## Protein content of adult mouse testis (littermate controls) (1 to 128 of 5154)

Whole testes were taken from adult mice serving as littermate controls for a germ-cell conditional knockout of the piRNA-pathway helicase Mov10l1. Proteins were digested and quantified by label-free mass spectrometry to give a broad picture of which proteins dominate the adult testis.

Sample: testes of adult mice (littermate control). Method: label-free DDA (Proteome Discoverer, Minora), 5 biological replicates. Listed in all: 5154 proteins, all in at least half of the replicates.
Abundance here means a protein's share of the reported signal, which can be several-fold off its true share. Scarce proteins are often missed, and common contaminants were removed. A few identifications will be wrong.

{"Rank": 1, "Symbol": "Ldhc", "Description": "L-lactate dehydrogenase C chain", "Abundance (%)": 4}
{"Rank": 2, "Symbol": "H2bc1", "Description": "Histone H2B type 1-A", "Abundance (%)": 2.6}
{"Rank": 3, "Symbol": "Actb", "Description": "Actin, cytoplasmic 1", "Abundance (%)": 2.5}
{"Rank": 4, "Symbol": "Hspa2", "Description": "Heat shock-related 70 kDa protein 2", "Abundance (%)": 2.5}
{"Rank": 5, "Symbol": "H4c1", "Description": "Histone H4", "Abundance (%)": 2.3}
{"Rank": 6, "Symbol": "Hsp90aa1", "Description": "Heat shock protein HSP 90-alpha", "Abundance (%)": 2.1}
{"Rank": 7, "Symbol": "Tubb4b", "Description": "Tubulin beta-4B chain", "Abundance (%)": 1.7}
{"Rank": 8, "Symbol": "Hspa5", "Description": "Endoplasmic reticulum chaperone BiP", "Abundance (%)": 1.5}
{"Rank": 9, "Symbol": "Tuba3a", "Description": "Tubulin alpha-3 chain", "Abundance (%)": 1.1}
{"Rank": 10, "Symbol": "Eef1a1", "Description": "Elongation factor 1-alpha 1", "Abundance (%)": 1.1}
{"Rank": 11, "Symbol": "H2ax", "Description": "Histone H2AX", "Abundance (%)": 0.99}
{"Rank": 12, "Symbol": "Gstm2", "Description": "Glutathione S-transferase Mu 2", "Abundance (%)": 0.98}
{"Rank": 13, "Symbol": "Hsp90b1", "Description": "Endoplasmin", "Abundance (%)": 0.91}
{"Rank": 14, "Symbol": "Gstm1", "Description": "Glutathione S-transferase Mu 1", "Abundance (%)": 0.73}
{"Rank": 15, "Symbol": "Eef1a2", "Description": "Elongation factor 1-alpha 2", "Abundance (%)": 0.67}
{"Rank": 16, "Symbol": "Calr", "Description": "Calreticulin", "Abundance (%)": 0.62}
{"Rank": 17, "Symbol": "Pebp1", "Description": "Phosphatidylethanolamine-binding protein 1", "Abundance (%)": 0.58}
{"Rank": 18, "Symbol": "Ppia", "Description": "Peptidyl-prolyl cis-trans isomerase A", "Abundance (%)": 0.56}
{"Rank": 19, "Symbol": "Pdia3", "Description": "Protein disulfide-isomerase A3", "Abundance (%)": 0.55}
{"Rank": 20, "Symbol": "H3c2", "Description": "Histone H3.2", "Abundance (%)": 0.54}
{"Rank": 21, "Symbol": "Hspa4l", "Description": "Heat shock 70 kDa protein 4L", "Abundance (%)": 0.53}
{"Rank": 22, "Symbol": "Vcp", "Description": "Transitional endoplasmic reticulum ATPase", "Abundance (%)": 0.47}
{"Rank": 23, "Symbol": "Hspa8", "Description": "Heat shock cognate 71 kDa protein", "Abundance (%)": 0.45}
{"Rank": 24, "Symbol": "Hbb-b1", "Description": "Hemoglobin subunit beta-1", "Abundance (%)": 0.45}
{"Rank": 25, "Symbol": "Akr1b1", "Description": "Aldo-keto reductase family 1 member B1", "Abundance (%)": 0.41}
{"Rank": 26, "Symbol": "Akap4", "Description": "A-kinase anchor protein 4", "Abundance (%)": 0.39}
{"Rank": 27, "Symbol": "Prdx1", "Description": "Peroxiredoxin-1", "Abundance (%)": 0.37}
{"Rank": 28, "Symbol": "Fabp9", "Description": "Fatty acid-binding protein 9", "Abundance (%)": 0.36}
{"Rank": 29, "Symbol": "H1-2", "Description": "Histone H1.2", "Abundance (%)": 0.35}
{"Rank": 30, "Symbol": "Tf", "Description": "Serotransferrin", "Abundance (%)": 0.34}
{"Rank": 31, "Symbol": "Hnrnpa2b1", "Description": "Heterogeneous nuclear ribonucleoproteins A2/B1", "Abundance (%)": 0.33}
{"Rank": 32, "Symbol": "Gstm5", "Description": "Glutathione S-transferase Mu 5", "Abundance (%)": 0.33}
{"Rank": 33, "Symbol": "Atp5f1a", "Description": "ATP synthase F(1) complex subunit alpha, mitochondrial", "Abundance (%)": 0.32}
{"Rank": 34, "Symbol": "Cct8", "Description": "T-complex protein 1 subunit theta", "Abundance (%)": 0.32}
{"Rank": 35, "Symbol": "Gpx4", "Description": "Phospholipid hydroperoxide glutathione peroxidase GPX4", "Abundance (%)": 0.31}
{"Rank": 36, "Symbol": "Vim", "Description": "Vimentin", "Abundance (%)": 0.31}
{"Rank": 37, "Symbol": "Gapdh", "Description": "Glyceraldehyde-3-phosphate dehydrogenase", "Abundance (%)": 0.3}
{"Rank": 38, "Symbol": "Hba", "Description": "Hemoglobin subunit alpha", "Abundance (%)": 0.29}
{"Rank": 39, "Symbol": "Rps27a", "Description": "Ubiquitin-ribosomal protein eS31 fusion protein", "Abundance (%)": 0.29}
{"Rank": 40, "Symbol": "Ywhaz", "Description": "14-3-3 protein zeta/delta", "Abundance (%)": 0.29}
{"Rank": 41, "Symbol": "Pgam2", "Description": "Phosphoglycerate mutase 2", "Abundance (%)": 0.29}
{"Rank": 42, "Symbol": "Slc25a31", "Description": "ADP/ATP translocase 4", "Abundance (%)": 0.29}
{"Rank": 43, "Symbol": "Ubb", "Description": "Polyubiquitin-B", "Abundance (%)": 0.28}
{"Rank": 44, "Symbol": "Atp5f1b", "Description": "ATP synthase F(1) complex catalytic subunit beta, mitochondrial", "Abundance (%)": 0.28}
{"Rank": 45, "Symbol": "Hist2h2aa1", "Description": "Histone H2A type 2-A", "Abundance (%)": 0.28}
{"Rank": 46, "Symbol": "Dync1h1", "Description": "Cytoplasmic dynein 1 heavy chain 1", "Abundance (%)": 0.27}
{"Rank": 47, "Symbol": "Aldh1a1", "Description": "Aldehyde dehydrogenase 1A1", "Abundance (%)": 0.27}
{"Rank": 48, "Symbol": "Tcp1", "Description": "T-complex protein 1 subunit alpha", "Abundance (%)": 0.27}
{"Rank": 49, "Symbol": "Pkm", "Description": "Pyruvate kinase PKM", "Abundance (%)": 0.27}
{"Rank": 50, "Symbol": "Ywhae", "Description": "14-3-3 protein epsilon", "Abundance (%)": 0.27}
{"Rank": 51, "Symbol": "Sod1", "Description": "Superoxide dismutase [Cu-Zn]", "Abundance (%)": 0.26}
{"Rank": 52, "Symbol": "Pgp", "Description": "Glycerol-3-phosphate phosphatase", "Abundance (%)": 0.26}
{"Rank": 53, "Symbol": "Pabpc1", "Description": "Polyadenylate-binding protein 1", "Abundance (%)": 0.26}
{"Rank": 54, "Symbol": "Cct4", "Description": "T-complex protein 1 subunit delta", "Abundance (%)": 0.26}
{"Rank": 55, "Symbol": "Pgk2", "Description": "Phosphoglycerate kinase 2", "Abundance (%)": 0.26}
{"Rank": 56, "Symbol": "Cct3", "Description": "T-complex protein 1 subunit gamma", "Abundance (%)": 0.26}
{"Rank": 57, "Symbol": "Tex101", "Description": "Testis-expressed protein 101", "Abundance (%)": 0.26}
{"Rank": 58, "Symbol": "Hnrnpk", "Description": "Heterogeneous nuclear ribonucleoprotein K", "Abundance (%)": 0.25}
{"Rank": 59, "Symbol": "Eno1", "Description": "Alpha-enolase", "Abundance (%)": 0.25}
{"Rank": 60, "Symbol": "Vdac2", "Description": "Non-selective voltage-gated ion channel VDAC2", "Abundance (%)": 0.25}
{"Rank": 61, "Symbol": "Aldh2", "Description": "Aldehyde dehydrogenase, mitochondrial", "Abundance (%)": 0.23}
{"Rank": 62, "Symbol": "Cct2", "Description": "T-complex protein 1 subunit beta", "Abundance (%)": 0.23}
{"Rank": 63, "Symbol": "Eef2", "Description": "Elongation factor 2", "Abundance (%)": 0.22}
{"Rank": 64, "Symbol": "Nasp", "Description": "Nuclear autoantigenic sperm protein", "Abundance (%)": 0.22}
{"Rank": 65, "Symbol": "Ipo5", "Description": "Importin-5", "Abundance (%)": 0.21}
{"Rank": 66, "Symbol": "Hsp90ab1", "Description": "Heat shock protein HSP 90-beta", "Abundance (%)": 0.2}
{"Rank": 67, "Symbol": "Piwil1", "Description": "Piwi-like protein 1", "Abundance (%)": 0.2}
{"Rank": 68, "Symbol": "Tkfc", "Description": "Triokinase/FMN cyclase", "Abundance (%)": 0.2}
{"Rank": 69, "Symbol": "Sucla2", "Description": "Succinate--CoA ligase [ADP-forming] subunit beta, mitochondrial", "Abundance (%)": 0.2}
{"Rank": 70, "Symbol": "Hspa4", "Description": "Heat shock 70 kDa protein 4", "Abundance (%)": 0.2}
{"Rank": 71, "Symbol": "Serpina1d", "Description": "Alpha-1-antitrypsin 1-4", "Abundance (%)": 0.19}
{"Rank": 72, "Symbol": "Cand1", "Description": "Cullin-associated NEDD8-dissociated protein 1", "Abundance (%)": 0.19}
{"Rank": 73, "Symbol": "Aldoa", "Description": "Fructose-bisphosphate aldolase A", "Abundance (%)": 0.19}
{"Rank": 74, "Symbol": "Cct5", "Description": "T-complex protein 1 subunit epsilon", "Abundance (%)": 0.19}
{"Rank": 75, "Symbol": "Actc1", "Description": "Actin, alpha cardiac muscle 1", "Abundance (%)": 0.19}
{"Rank": 76, "Symbol": "Hnrnpm", "Description": "Heterogeneous nuclear ribonucleoprotein M", "Abundance (%)": 0.19}
{"Rank": 77, "Symbol": "Cltc", "Description": "Clathrin heavy chain 1", "Abundance (%)": 0.19}
{"Rank": 78, "Symbol": "Cct7", "Description": "T-complex protein 1 subunit eta", "Abundance (%)": 0.18}
{"Rank": 79, "Symbol": "Acta1", "Description": "Actin, alpha skeletal muscle", "Abundance (%)": 0.18}
{"Rank": 80, "Symbol": "Ybx2", "Description": "Y-box-binding protein 2", "Abundance (%)": 0.18}
{"Rank": 81, "Symbol": "Pdia6", "Description": "Protein disulfide-isomerase A6", "Abundance (%)": 0.18}
{"Rank": 82, "Symbol": "Actg2", "Description": "Actin, gamma-enteric smooth muscle", "Abundance (%)": 0.18}
{"Rank": 83, "Symbol": "Vdac3", "Description": "Non-selective voltage-gated ion channel VDAC3", "Abundance (%)": 0.17}
{"Rank": 84, "Symbol": "NM_008492_1-Ldhb_cds", "Description": "", "Abundance (%)": 0.17}
{"Rank": 85, "Symbol": "Serpina3k", "Description": "Serine protease inhibitor A3K", "Abundance (%)": 0.17}
{"Rank": 86, "Symbol": "Tpp2", "Description": "Tripeptidyl-peptidase 2", "Abundance (%)": 0.17}
{"Rank": 87, "Symbol": "Ran", "Description": "GTP-binding nuclear protein Ran", "Abundance (%)": 0.17}
{"Rank": 88, "Symbol": "Ddt", "Description": "D-dopachrome decarboxylase", "Abundance (%)": 0.17}
{"Rank": 89, "Symbol": "Eef1g", "Description": "Elongation factor 1-gamma", "Abundance (%)": 0.17}
{"Rank": 90, "Symbol": "Aco2", "Description": "Aconitate hydratase, mitochondrial", "Abundance (%)": 0.17}
{"Rank": 91, "Symbol": "Hspd1", "Description": "60 kDa heat shock protein, mitochondrial", "Abundance (%)": 0.17}
{"Rank": 92, "Symbol": "Dpep3", "Description": "Dipeptidase 3", "Abundance (%)": 0.16}
{"Rank": 93, "Symbol": "Mdh2", "Description": "Malate dehydrogenase, mitochondrial", "Abundance (%)": 0.16}
{"Rank": 94, "Symbol": "Hyou1", "Description": "Hypoxia up-regulated protein 1", "Abundance (%)": 0.16}
{"Rank": 95, "Symbol": "Hnrnpu", "Description": "Heterogeneous nuclear ribonucleoprotein U", "Abundance (%)": 0.16}
{"Rank": 96, "Symbol": "Oxct2a", "Description": "Succinyl-CoA:3-ketoacid coenzyme A transferase 2A, mitochondrial", "Abundance (%)": 0.15}
{"Rank": 97, "Symbol": "Stip1", "Description": "Stress-induced-phosphoprotein 1", "Abundance (%)": 0.15}
{"Rank": 98, "Symbol": "Cct6a", "Description": "T-complex protein 1 subunit zeta", "Abundance (%)": 0.15}
{"Rank": 99, "Symbol": "Bhmt", "Description": "Betaine--homocysteine S-methyltransferase 1", "Abundance (%)": 0.15}
{"Rank": 100, "Symbol": "Pdhb", "Description": "Pyruvate dehydrogenase E1 component subunit beta, mitochondrial", "Abundance (%)": 0.15}
{"Rank": 101, "Symbol": "Ddx4", "Description": "ATP-dependent RNA helicase DDX4", "Abundance (%)": 0.15}
{"Rank": 102, "Symbol": "Hmgb2", "Description": "High mobility group protein B2", "Abundance (%)": 0.14}
{"Rank": 103, "Symbol": "Clgn", "Description": "Calmegin", "Abundance (%)": 0.14}
{"Rank": 104, "Symbol": "Ybx3", "Description": "Y-box-binding protein 3", "Abundance (%)": 0.14}
{"Rank": 105, "Symbol": "Dlat", "Description": "Dihydrolipoyllysine-residue acetyltransferase component of pyruvate dehydrogenase complex, mitochondrial", "Abundance (%)": 0.14}
{"Rank": 106, "Symbol": "St13", "Description": "Hsc70-interacting protein", "Abundance (%)": 0.14}
{"Rank": 107, "Symbol": "Oxct2b", "Description": "Succinyl-CoA:3-ketoacid coenzyme A transferase 2B, mitochondrial", "Abundance (%)": 0.14}
{"Rank": 108, "Symbol": "Dars1", "Description": "Aspartate--tRNA ligase, cytoplasmic", "Abundance (%)": 0.14}
{"Rank": 109, "Symbol": "Trim28", "Description": "Transcription intermediary factor 1-beta", "Abundance (%)": 0.14}
{"Rank": 110, "Symbol": "Psmc5", "Description": "26S proteasome regulatory subunit 8", "Abundance (%)": 0.14}
{"Rank": 111, "Symbol": "Sccpdh", "Description": "Saccharopine dehydrogenase-like oxidoreductase", "Abundance (%)": 0.14}
{"Rank": 112, "Symbol": "Hmgcs2", "Description": "Hydroxymethylglutaryl-CoA synthase, mitochondrial", "Abundance (%)": 0.14}
{"Rank": 113, "Symbol": "Cfl1", "Description": "Cofilin-1", "Abundance (%)": 0.13}
{"Rank": 114, "Symbol": "Odf2", "Description": "Outer dense fiber protein 2", "Abundance (%)": 0.13}
{"Rank": 115, "Symbol": "Rps3", "Description": "Small ribosomal subunit protein uS3", "Abundance (%)": 0.13}
{"Rank": 116, "Symbol": "Asrgl1", "Description": "Isoaspartyl peptidase/L-asparaginase", "Abundance (%)": 0.12}
{"Rank": 117, "Symbol": "Pdha2", "Description": "Pyruvate dehydrogenase E1 component subunit alpha, testis-specific form, mitochondrial", "Abundance (%)": 0.12}
{"Rank": 118, "Symbol": "Abcf3", "Description": "ATP-binding cassette sub-family F member 3", "Abundance (%)": 0.12}
{"Rank": 119, "Symbol": "Psip1", "Description": "PC4 and SFRS1-interacting protein", "Abundance (%)": 0.12}
{"Rank": 120, "Symbol": "Ddx5", "Description": "Probable ATP-dependent RNA helicase DDX5", "Abundance (%)": 0.12}
{"Rank": 121, "Symbol": "Hnrnpl", "Description": "Heterogeneous nuclear ribonucleoprotein L", "Abundance (%)": 0.12}
{"Rank": 122, "Symbol": "Rsph1", "Description": "Radial spoke head 1 homolog", "Abundance (%)": 0.12}
{"Rank": 123, "Symbol": "Fkbp4", "Description": "Peptidyl-prolyl cis-trans isomerase FKBP4", "Abundance (%)": 0.12}
{"Rank": 124, "Symbol": "Akap12", "Description": "A-kinase anchor protein 12", "Abundance (%)": 0.12}
{"Rank": 125, "Symbol": "Cap1", "Description": "Adenylyl cyclase-associated protein 1", "Abundance (%)": 0.12}
{"Rank": 126, "Symbol": "Hadha", "Description": "Trifunctional enzyme subunit alpha, mitochondrial", "Abundance (%)": 0.12}
{"Rank": 127, "Symbol": "NM_010145_1-Ephx1_cds", "Description": "", "Abundance (%)": 0.12}
{"Rank": 128, "Symbol": "Uchl1", "Description": "Ubiquitin carboxyl-terminal hydrolase isozyme L1", "Abundance (%)": 0.12}

Germ-cell-specific proteins sit near the top, including the testis lactate dehydrogenase LDHC, the chaperone HSPA2 and the sperm tail scaffold AKAP4, alongside histones and general chaperones. Serotransferrin and hemoglobin chains are also prominent; they come from blood and interstitial fluid retained in the tissue.